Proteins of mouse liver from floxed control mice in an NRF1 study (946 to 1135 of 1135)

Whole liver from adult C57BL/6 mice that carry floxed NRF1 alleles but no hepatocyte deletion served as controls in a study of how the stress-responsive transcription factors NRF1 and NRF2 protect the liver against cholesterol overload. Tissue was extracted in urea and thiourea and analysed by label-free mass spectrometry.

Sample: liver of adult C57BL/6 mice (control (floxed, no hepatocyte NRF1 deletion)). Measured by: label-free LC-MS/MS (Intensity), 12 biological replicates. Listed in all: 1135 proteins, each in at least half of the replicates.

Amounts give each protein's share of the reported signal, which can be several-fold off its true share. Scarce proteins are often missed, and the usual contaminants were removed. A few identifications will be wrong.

946. Ndufb3 NADH dehydrogenase [ubiquinone] 1 beta subcomplex subunit 3 — 35 ppm, detected in 8 of 12
947. Ndufs6 NADH dehydrogenase [ubiquinone] iron-sulfur protein 6, mitochondrial — 35 ppm, detected in 10 of 12
948. Psmb5 Proteasome subunit beta type-5 — 34 ppm, detected in 8 of 12
949. Cdh2 Cadherin-2 — 34 ppm, detected in 6 of 12
950. Cyp2c54 Cytochrome P450 2C54 — 34 ppm, detected in 10 of 12
951. Rpl34 Large ribosomal subunit protein eL34 — 34 ppm, detected in 11 of 12
952. Mogs Mannosyl-oligosaccharide glucosidase — 34 ppm, detected in 7 of 12
953. Kng1 Kininogen-1 — 34 ppm, detected in 6 of 12
954. Ggcx Vitamin K-dependent gamma-carboxylase — 34 ppm, detected in 8 of 12
955. Ndufa6 NADH dehydrogenase [ubiquinone] 1 alpha subcomplex subunit 6 — 34 ppm
956. Gdi1 Rab GDP dissociation inhibitor alpha — 33 ppm, detected in 8 of 12
957. Vapa Vesicle-associated membrane protein-associated protein A — 33 ppm, detected in 8 of 12
958. Urad 2-oxo-4-hydroxy-4-carboxy-5-ureidoimidazoline decarboxylase — 33 ppm, detected in 9 of 12
959. Rps29 Small ribosomal subunit protein uS14 — 33 ppm, detected in 8 of 12
960. Eif4g1 Eukaryotic translation initiation factor 4 gamma 1 — 32 ppm, detected in 8 of 12
961. H1-0 Histone H1.0 — 32 ppm, detected in 6 of 12
962. Ndufa2 NADH dehydrogenase [ubiquinone] 1 alpha subcomplex subunit 2 — 32 ppm, detected in 6 of 12
963. Dera Deoxyribose-phosphate aldolase — 32 ppm, detected in 8 of 12
964. Ehd3 EH domain-containing protein 3 — 32 ppm, detected in 9 of 12
965. C4b Complement C4-B — 31 ppm, detected in 8 of 12
966. Hspa1a/Hspa1b Heat shock 70 kDa protein 1A — 31 ppm, detected in 6 of 12
967. Gpd2 Glycerol-3-phosphate dehydrogenase, mitochondrial — 31 ppm, detected in 10 of 12
968. Ndufa7 NADH dehydrogenase [ubiquinone] 1 alpha subcomplex subunit 7 — 31 ppm, detected in 9 of 12
969. Pxmp2 Peroxisomal membrane protein 2 — 31 ppm, detected in 6 of 12
970. Abcc2 ATP-binding cassette sub-family C member 2 — 31 ppm, detected in 8 of 12
971. Ndufa3 NADH dehydrogenase [ubiquinone] 1 alpha subcomplex subunit 3 — 31 ppm, detected in 7 of 12
972. Acot12 Acetyl-coenzyme A thioesterase — 30 ppm, detected in 7 of 12
973. Rpl36a Large ribosomal subunit protein eL42 — 30 ppm, detected in 7 of 12
974. M6pr Cation-dependent mannose-6-phosphate receptor — 30 ppm, detected in 7 of 12
975. Apool MICOS complex subunit Mic27 — 30 ppm, detected in 11 of 12
976. Dnajb11 DnaJ homolog subfamily B member 11 — 30 ppm, detected in 8 of 12
977. Gspt1 Eukaryotic peptide chain release factor GTP-binding subunit ERF3A — 29 ppm, detected in 9 of 12
978. Prep Prolyl endopeptidase — 29 ppm, detected in 7 of 12
979. Itpa Inosine triphosphate pyrophosphatase — 29 ppm, detected in 8 of 12
980. Mix23 Protein MIX23 — 29 ppm, detected in 8 of 12
981. Gmfb Glia maturation factor beta — 29 ppm, detected in 7 of 12
982. Amt Aminomethyltransferase, mitochondrial — 29 ppm, detected in 8 of 12
983. Cdv3 Protein CDV3 — 29 ppm, detected in 7 of 12
984. Actn1 Alpha-actinin-1 — 29 ppm, detected in 9 of 12
985. Acadsb Short/branched chain specific acyl-CoA dehydrogenase, mitochondrial — 29 ppm, detected in 9 of 12
986. Chchd3 MICOS complex subunit Mic19 — 28 ppm, detected in 8 of 12
987. Cp Ceruloplasmin — 28 ppm, detected in 7 of 12
988. Hprt1 Hypoxanthine-guanine phosphoribosyltransferase — 28 ppm, detected in 8 of 12
989. Acad10 Acyl-CoA dehydrogenase family member 10 — 28 ppm, detected in 10 of 12
990. Faah Fatty-acid amide hydrolase 1 — 28 ppm, detected in 8 of 12
991. Elavl1 ELAV-like protein 1 — 28 ppm, detected in 8 of 12
992. Elob Elongin-B — 28 ppm, detected in 7 of 12
993. Matr3 Matrin-3 — 28 ppm, detected in 8 of 12
994. Aspg 60 kDa lysophospholipase — 27 ppm, detected in 9 of 12
995. Slc25a12 Electrogenic aspartate/glutamate antiporter SLC25A12, mitochondrial — 27 ppm, detected in 6 of 12
996. Pdhx Pyruvate dehydrogenase protein X component, mitochondrial — 27 ppm, detected in 6 of 12
997. Pcyt2 Ethanolamine-phosphate cytidylyltransferase — 27 ppm, detected in 8 of 12
998. Serpina1b Alpha-1-antitrypsin 1-2 — 27 ppm, detected in 10 of 12
999. Fkbp4 Peptidyl-prolyl cis-trans isomerase FKBP4 — 27 ppm, detected in 8 of 12
1000. Scarb2 Lysosome membrane protein 2 — 27 ppm, detected in 8 of 12
1001. Mvp Major vault protein — 27 ppm, detected in 8 of 12
1002. Syce1l Synaptonemal complex central element protein 1-like — 27 ppm, detected in 6 of 12
1003. Psmd8 26S proteasome non-ATPase regulatory subunit 8 — 26 ppm, detected in 6 of 12
1004. Acot13 Acyl-coenzyme A thioesterase 13 — 26 ppm, detected in 7 of 12
1005. Snx3 Sorting nexin-3 — 26 ppm, detected in 8 of 12
1006. Lipa Lysosomal acid lipase/cholesteryl ester hydrolase — 26 ppm, detected in 9 of 12
1007. Hykk Hydroxylysine kinase — 25 ppm, detected in 6 of 12
1008. Tmpo Lamina-associated polypeptide 2, isoforms alpha/zeta — 25 ppm, detected in 8 of 12
1009. Cluh Clustered mitochondria protein homolog — 25 ppm, detected in 9 of 12
1010. Ociad1 OCIA domain-containing protein 1 — 24 ppm, detected in 8 of 12
1011. RTRAF RNA transcription, translation and transport factor protein — 24 ppm, detected in 7 of 12
1012. Clybl Citramalyl-CoA lyase, mitochondrial — 24 ppm, detected in 6 of 12
1013. Coro1b Coronin-1B — 24 ppm, detected in 7 of 12
1014. Sacm1l Phosphatidylinositol-3-phosphatase SAC1 — 24 ppm, detected in 9 of 12
1015. Ak4 Adenylate kinase 4, mitochondrial — 24 ppm, detected in 8 of 12
1016. Lrp1 Prolow-density lipoprotein receptor-related protein 1 — 24 ppm, detected in 9 of 12
1017. Cyp4v2 Cytochrome P450 4V2 — 23 ppm, detected in 6 of 12
1018. Farsa Phenylalanine--tRNA ligase alpha subunit — 23 ppm, detected in 9 of 12
1019. Hsd17b6 17-beta-hydroxysteroid dehydrogenase type 6 — 23 ppm, detected in 8 of 12
1020. Rps23 Small ribosomal subunit protein uS12 — 23 ppm, detected in 6 of 12
1021. Arfgap2 ADP-ribosylation factor GTPase-activating protein 2 — 23 ppm, detected in 7 of 12
1022. Lrpap1 Alpha-2-macroglobulin receptor-associated protein — 23 ppm, detected in 10 of 12
1023. Ubqln1 Ubiquilin-1 — 23 ppm, detected in 7 of 12
1024. Ighm Immunoglobulin heavy constant mu — 23 ppm, detected in 7 of 12
1025. Rbp4 Retinol-binding protein 4 — 23 ppm, detected in 11 of 12
1026. Ctnna1 Catenin alpha-1 — 23 ppm, detected in 9 of 12
1027. Mat2a S-adenosylmethionine synthase isoform type-2 — 23 ppm, detected in 6 of 12
1028. Ndufb11 NADH dehydrogenase [ubiquinone] 1 beta subcomplex subunit 11, mitochondrial — 22 ppm, detected in 7 of 12
1029. Fkbp1a Peptidyl-prolyl cis-trans isomerase FKBP1A — 22 ppm, detected in 8 of 12
1030. Anxa4 Annexin A4 — 22 ppm, detected in 9 of 12
1031. Msn Moesin — 22 ppm, detected in 7 of 12
1032. Eif4a3 Eukaryotic initiation factor 4A-III — 22 ppm, detected in 7 of 12
1033. Arf5 ADP-ribosylation factor 5 — 22 ppm, detected in 7 of 12
1034. Ola1 Obg-like ATPase 1 — 22 ppm, detected in 8 of 12
1035. Rab5c/Rab5a Ras-related protein Rab-5C — 22 ppm, detected in 8 of 12
1036. Gsn Gelsolin — 22 ppm, detected in 8 of 12
1037. Lamp2 Lysosome-associated membrane glycoprotein 2 — 22 ppm, detected in 6 of 12
1038. Vapb Vesicle-associated membrane protein-associated protein B — 22 ppm, detected in 7 of 12
1039. Uso1 General vesicular transport factor p115 — 21 ppm, detected in 7 of 12
1040. Rap1a Ras-related protein Rap-1A — 21 ppm, detected in 6 of 12
1041. Mavs Mitochondrial antiviral-signaling protein — 21 ppm, detected in 6 of 12
1042. Pdcd6 Programmed cell death protein 6 — 20 ppm, detected in 9 of 12
1043. Pm20d1 N-fatty-acyl-amino acid synthase/hydrolase PM20D1 — 20 ppm, detected in 7 of 12
1044. Sec22b Vesicle-trafficking protein SEC22b — 20 ppm, detected in 7 of 12
1045. Eloc Elongin-C — 20 ppm, detected in 7 of 12
1046. Otub1 Ubiquitin thioesterase OTUB1 — 20 ppm, detected in 6 of 12
1047. Ap1b1 AP-1 complex subunit beta-1 — 20 ppm, detected in 8 of 12
1048. Dynll2 Dynein light chain 2, cytoplasmic — 20 ppm, detected in 6 of 12
1049. Sec61a1 Protein transport protein Sec61 subunit alpha isoform 1 — 20 ppm, detected in 7 of 12
1050. Q5EBG8 Uncharacterized protein C1orf50 homolog — 20 ppm, detected in 7 of 12
1051. Apoo MICOS complex subunit Mic26 — 20 ppm, detected in 8 of 12
1052. Rbmxl1/Rbmx RNA binding motif protein, X-linked-like-1 — 20 ppm, detected in 6 of 12
1053. Pmm2 Phosphomannomutase 2 — 20 ppm, detected in 7 of 12
1054. Ndufs8 NADH dehydrogenase [ubiquinone] iron-sulfur protein 8, mitochondrial — 19 ppm, detected in 9 of 12
1055. Anxa2 Annexin A2 — 19 ppm, detected in 6 of 12
1056. Fahd2a Oxaloacetate tautomerase Fahd2a, mitochondrial — 19 ppm, detected in 8 of 12
1057. Gnai2 Guanine nucleotide-binding protein G(i) subunit alpha-2 — 19 ppm, detected in 8 of 12
1058. Gpx4 Phospholipid hydroperoxide glutathione peroxidase GPX4 — 19 ppm, detected in 7 of 12
1059. Pcyox1 Prenylcysteine oxidase 1 — 19 ppm, detected in 6 of 12
1060. Gng12 Guanine nucleotide-binding protein G(I)/G(S)/G(O) subunit gamma-12 — 19 ppm, detected in 6 of 12
1061. Mup20 Major urinary protein 20 — 19 ppm, detected in 6 of 12
1062. Mydgf Myeloid-derived growth factor — 19 ppm, detected in 7 of 12
1063. Ttc39c Tetratricopeptide repeat protein 39C — 18 ppm, detected in 6 of 12
1064. Nucb1 Nucleobindin-1 — 18 ppm, detected in 7 of 12
1065. Eps8l2 Epidermal growth factor receptor kinase substrate 8-like protein 2 — 18 ppm, detected in 6 of 12
1066. Rnpep Aminopeptidase B — 18 ppm, detected in 7 of 12
1067. Clec4f C-type lectin domain family 4 member F — 18 ppm, detected in 8 of 12
1068. U2af2 Splicing factor U2AF 65 kDa subunit — 18 ppm, detected in 6 of 12
1069. Ctsc Dipeptidyl peptidase 1 — 18 ppm, detected in 6 of 12
1070. Vdac2 Non-selective voltage-gated ion channel VDAC2 — 18 ppm, detected in 7 of 12
1071. Tomm22 Mitochondrial import receptor subunit TOM22 homolog — 18 ppm, detected in 9 of 12
1072. Blmh Bleomycin hydrolase — 18 ppm, detected in 7 of 12
1073. Uchl3/Uchl4 Ubiquitin carboxyl-terminal hydrolase isozyme L3 — 18 ppm, detected in 7 of 12
1074. Septin7 Septin-7 — 18 ppm, detected in 9 of 12
1075. Tpm4 Tropomyosin alpha-4 chain — 18 ppm, detected in 7 of 12
1076. Mgll Monoglyceride lipase — 18 ppm, detected in 10 of 12
1077. Scfd1 Sec1 family domain-containing protein 1 — 17 ppm, detected in 8 of 12
1078. Twf1 Twinfilin-1 — 17 ppm, detected in 7 of 12
1079. Ppp1cb Serine/threonine-protein phosphatase PP1-beta catalytic subunit — 17 ppm, detected in 7 of 12
1080. Picalm Phosphatidylinositol-binding clathrin assembly protein — 17 ppm, detected in 7 of 12
1081. Lmnb1 Lamin-B1 — 17 ppm, detected in 6 of 12
1082. Prxl2a Peroxiredoxin-like 2A — 17 ppm, detected in 7 of 12
1083. Atp6v1a V-type proton ATPase catalytic subunit A — 17 ppm, detected in 6 of 12
1084. Steap4 Metalloreductase STEAP4 — 17 ppm, detected in 7 of 12
1085. Arpc5l Actin-related protein 2/3 complex subunit 5-like protein — 17 ppm, detected in 6 of 12
1086. Urod Uroporphyrinogen decarboxylase — 16 ppm, detected in 7 of 12
1087. Etf1 Eukaryotic peptide chain release factor subunit 1 — 16 ppm, detected in 8 of 12
1088. Sec24a Protein transport protein Sec24A — 16 ppm, detected in 7 of 12
1089. Fis1 Mitochondrial fission 1 protein — 16 ppm, detected in 10 of 12
1090. Ddx1 ATP-dependent RNA helicase DDX1 — 16 ppm, detected in 6 of 12
1091. Snrpd3 Small nuclear ribonucleoprotein Sm D3 — 16 ppm, detected in 7 of 12
1092. Lgmn Legumain — 16 ppm, detected in 7 of 12
1093. Atad3a ATPase family AAA domain-containing protein 3A — 15 ppm, detected in 7 of 12
1094. Adi1 Acireductone dioxygenase — 15 ppm, detected in 7 of 12
1095. Clic4 Chloride intracellular channel protein 4 — 15 ppm, detected in 6 of 12
1096. Nono Non-POU domain-containing octamer-binding protein — 15 ppm, detected in 7 of 12
1097. Prrc1 Protein PRRC1 — 15 ppm, detected in 7 of 12
1098. Dpm1 Dolichol-phosphate mannosyltransferase subunit 1 — 15 ppm, detected in 7 of 12
1099. Arf6 ADP-ribosylation factor 6 — 15 ppm, detected in 6 of 12
1100. Vps26a Vacuolar protein sorting-associated protein 26A — 15 ppm, detected in 6 of 12
1101. Lgals1 Galectin-1 — 15 ppm, detected in 6 of 12
1102. Tsfm Elongation factor Ts, mitochondrial — 15 ppm, detected in 6 of 12
1103. Gstm7 Glutathione S-transferase Mu 7 — 15 ppm, detected in 6 of 12
1104. Dnaja3 DnaJ homolog subfamily A member 3, mitochondrial — 15 ppm, detected in 7 of 12
1105. Sh3bgrl Adapter Sh3bgrl — 14 ppm, detected in 8 of 12
1106. Caprin1 Caprin-1 — 14 ppm, detected in 6 of 12
1107. Ddx49 Probable ATP-dependent RNA helicase DDX49 — 14 ppm, detected in 7 of 12
1108. Dusp3 Dual specificity protein phosphatase 3 — 14 ppm, detected in 6 of 12
1109. Dtx3l E3 ubiquitin-protein ligase DTX3L — 14 ppm, detected in 6 of 12
1110. Wars1 Tryptophan--tRNA ligase, cytoplasmic — 14 ppm, detected in 6 of 12
1111. Pdlim1 PDZ and LIM domain protein 1 — 13 ppm, detected in 8 of 12
1112. Khsrp Far upstream element-binding protein 2 — 13 ppm, detected in 8 of 12
1113. Ppm1a Protein phosphatase 1A — 13 ppm, detected in 7 of 12
1114. Srp68 Signal recognition particle subunit SRP68 — 13 ppm, detected in 7 of 12
1115. Tmed5 Transmembrane emp24 domain-containing protein 5 — 13 ppm, detected in 7 of 12
1116. Rdh16 Retinol dehydrogenase 16 — 13 ppm, detected in 6 of 12
1117. Blvra Biliverdin reductase A — 13 ppm, detected in 7 of 12
1118. Psmd5 26S proteasome non-ATPase regulatory subunit 5 — 12 ppm, detected in 6 of 12
1119. Selenof Selenoprotein F — 12 ppm, detected in 7 of 12
1120. Septin2 Septin-2 — 12 ppm, detected in 6 of 12
1121. Tpp2 Tripeptidyl-peptidase 2 — 12 ppm, detected in 6 of 12
1122. Usp14 Ubiquitin carboxyl-terminal hydrolase 14 — 12 ppm, detected in 6 of 12
1123. Pacsin2 Protein kinase C and casein kinase substrate in neurons protein 2 — 12 ppm, detected in 6 of 12
1124. Srprb Signal recognition particle receptor subunit beta — 11 ppm, detected in 6 of 12
1125. Abce1 ATP-binding cassette sub-family E member 1 — 11 ppm, detected in 6 of 12
1126. Xpnpep1 Xaa-Pro aminopeptidase 1 — 11 ppm, detected in 6 of 12
1127. Dpysl2 Dihydropyrimidinase-related protein 2 — 11 ppm, detected in 6 of 12
1128. Eif3e Eukaryotic translation initiation factor 3 subunit E — 10 ppm, detected in 6 of 12
1129. Scly Selenocysteine lyase — 10 ppm, detected in 6 of 12
1130. Dpp4 Dipeptidyl peptidase 4 — 9.8 ppm, detected in 6 of 12
1131. Apip Methylthioribulose-1-phosphate dehydratase — 9.7 ppm, detected in 6 of 12
1132. H2-Q10 H-2 class I histocompatibility antigen, Q10 alpha chain — 9.1 ppm, detected in 6 of 12
1133. Ap1m1/Ap1m2 AP-1 complex subunit mu-1 — 9 ppm, detected in 6 of 12
1134. Emc1 ER membrane protein complex subunit 1 — 8.8 ppm, detected in 6 of 12
1135. Timm50 Mitochondrial import inner membrane translocase subunit TIM50 — 7.6 ppm, detected in 6 of 12